== Mus musculus Asgr2 (Asialoglycoprotein receptor 2) [P24721] ==

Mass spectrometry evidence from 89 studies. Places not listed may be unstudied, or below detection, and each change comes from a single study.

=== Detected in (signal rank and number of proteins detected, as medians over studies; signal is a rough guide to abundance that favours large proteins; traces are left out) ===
* liver; #1400 of 4900 (81 studies, middle half 1000 to 1900)
* hepatocytes; #1600 of 5300 (4 studies, 490 to 2000)
* liver-recruited macrophages; #1700 of 4600 (1 study)
* primary hepatocytes; #2200 of 4900 (2 studies, 1400 to 3000)

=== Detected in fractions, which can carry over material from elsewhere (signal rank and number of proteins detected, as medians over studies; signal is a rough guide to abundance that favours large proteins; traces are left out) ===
* liver, membranes; #230 of 1600 (1 study)
* liver, nuclear extract; #530 of 6500 (1 study)
* liver, cytoplasm; #1700 of 6600 (1 study)

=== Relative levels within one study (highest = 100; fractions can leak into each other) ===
* liver 100, brain 6, kidney 2
* liver 100, brain 10, kidney 9

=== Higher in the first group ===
* p62 T352A knock-in vs p62 wild type, both with hepatocyte Atg7 knockout [cytoplasmic fraction of livers from 3-month-old C57BL/6 mice]: 2.1x

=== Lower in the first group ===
* DEN-induced tumor vs saline-treated liver [mitochondria isolated from liver of adult C3H/HeJ mice]: 2.4x (n=8)
* DEN-induced tumor vs nontumor tissue of DEN-treated mice [mitochondria isolated from liver of adult C3H/HeJ mice]: 2.8x (n=9)
* Apc/Smad4 intestinal cancer cachexia vs wild-type littermates, females [liver of C57BL/6N-background mice]: 1.3x (n=2)
* Apc/Smad4 intestinal cancer cachexia vs wild-type littermates, males [liver of C57BL/6N-background mice]: 1.5x (n=2)
* SEKI melanoma xenograft cachexia vs tumour-free controls, females [liver of BALB/c nude mice]: 1.4x (n=2)
* CCl4 vs olive oil control [liver of male C57BL/6 mice]: 1.4x (n=3)
* hepatocyte Tsc1 knockout with RagA GTP vs wild type [livers of adult female mice after 24 h fasting]: 2.3x (n=4)
* advanced NASH (fibrotic) vs normal [liver of mice]: 1.8x (n=8)
* liver-specific Lonp1 knockout vs wild type [liver of mice]: 3.8x (n=3)
* hepatocyte-specific Atg7 knockout vs control [cytoplasmic fraction of livers from 3-month-old C57BL/6 mice]: 3.5x
* hepatocyte Atg7 knockout with p62 S351A vs control [cytoplasmic fraction of livers from 3-month-old C57BL/6 mice]: 2.2x
* myriocin vs vehicle in C26 tumour-bearing mice [liver of adult male CD2F1 mice]: 1.5x (n=5)
* long-acting glucagon analogue vs vehicle, chow diet [liver of mice]: 1.7x (n=4)
* fast food-mimicking diet vs low-fat diet, both at 22 °C for 24 weeks [liver of adult male mice]: 1.7x (n=6)
* high-fat diet vs normal chow diet [liver of mice]: 1.5x (n=8)

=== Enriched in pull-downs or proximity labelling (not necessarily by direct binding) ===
* BMAL1 pull-down vs IgG, nucleoplasmic fraction at ZT20 [pull-downs from nucleoplasmic fractions of livers of wild-type mice vs pull-downs from pooled nucleoplasmic and nucleolar fractions of livers of wild-type mice]: 7.6x (n=4)
* BMAL1 pull-down vs IgG, nucleolar fraction at ZT20 [pull-downs from nucleolar fractions of livers of wild-type mice vs pull-downs from pooled nucleoplasmic and nucleolar fractions of livers of wild-type mice]: 4.7x (n=4)

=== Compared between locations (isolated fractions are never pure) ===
* kidney vs liver, ZT4 [Mus musculus nuclear extract]: quantified only in Liver ZT4 (n=3)
* kidney vs liver, ZT7 [Mus musculus nuclear extract]: quantified only in Liver ZT7 (n=3)
* kidney vs liver, ZT10 [Mus musculus nuclear extract]: quantified only in Liver ZT10 (n=3)
* lobule layer 8 vs lobule layer 1 [hepatocytes sorted by CD73 and E-cadherin from mouse liver]: 1.6x higher (n=5)
* liver vs brain [Mus musculus]: 16x higher (n=2)
* liver vs brain [Mus musculus]: 10x higher (n=2)
* lung vs liver, ZT7 [Mus musculus nuclear extract]: quantified only in Liver ZT7 (n=3)
* lung vs liver, ZT10 [Mus musculus nuclear extract]: quantified only in Liver ZT10 (n=3)

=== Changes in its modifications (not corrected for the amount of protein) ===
* S21 phosphorylation (P24721): hepatocyte Lkb1 knockout vs wild type, fasted [liver of adult male fasted mice with inducible hepatocyte-specific Lkb1 deletion or Cre-negative Lkb1 flox littermate controls]: quantified only in WT fasted (n=4)